BPIFA3 – BPI fold-containing family A member 3, Homo sapiens [Q9BQP9]

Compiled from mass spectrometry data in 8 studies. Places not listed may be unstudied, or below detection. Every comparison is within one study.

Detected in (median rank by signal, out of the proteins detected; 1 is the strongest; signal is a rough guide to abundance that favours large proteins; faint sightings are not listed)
- sperm; rank 640 of 4500 (6 studies, 450 to 1400)

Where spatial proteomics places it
- mitochondrion (UniProt gives secreted); NCI-H2009 cells

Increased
- day 8 vs day 0 of neuronal induction, 2D culture — human ReNcell neural stem cells differentiated into neurons — 1.3x (n=2)
- day 18 vs day 0 of neuronal induction, 2D culture — human ReNcell neural stem cells differentiated into neurons — 1.5x (n=2)
- day 8 vs day 0 of neuronal induction, 3D culture — human ReNcell neural stem cells differentiated into neurons — 1.4x (n=2)
- day 18 vs day 0 of neuronal induction, 3D culture — human ReNcell neural stem cells differentiated into neurons — 1.5x (n=2)